# NVIE_014240 (Uncharacterized protein), Nitrososphaera viennensis [A0A060HGA7]

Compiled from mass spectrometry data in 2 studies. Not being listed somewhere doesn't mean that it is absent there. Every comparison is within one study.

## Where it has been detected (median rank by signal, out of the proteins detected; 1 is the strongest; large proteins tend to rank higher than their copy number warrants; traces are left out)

* cultured cells: no. 610 of 1000 (1 study)

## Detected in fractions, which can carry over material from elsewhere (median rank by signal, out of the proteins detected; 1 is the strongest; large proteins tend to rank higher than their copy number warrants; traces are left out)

* cultured cells, membranes: no. 100 of 530 (1 study)

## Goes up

* 0.1 mM vs 2 mM inorganic carbon, with catalase [Nitrososphaera viennensis strain EN76 cultures]: 1.9x (n=9)
* 0 mM vs 0.25 mM inorganic carbon, with pyruvate [Nitrososphaera viennensis strain EN76 cultures]: 1.9x (n=5)